**ATP5B – Equus caballus ATP synthase, H+ transporting, mitochondrial F1 complex, beta polypeptide (ATP5B), mRNA. in Equus caballus [ENSECAP00000020278]**

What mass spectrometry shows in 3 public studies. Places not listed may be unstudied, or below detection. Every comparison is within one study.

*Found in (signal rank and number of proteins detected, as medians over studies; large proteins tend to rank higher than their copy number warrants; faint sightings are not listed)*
• right atrium	rank 4 of 4800 (1 study)
• left ventricle	rank 5 of 4500 (1 study)
• right ventricle	rank 7 of 4600 (1 study)
• left atrium	rank 10 of 4500 (1 study)
• sperm	rank 64 of 190 (2 studies, 48 to 81)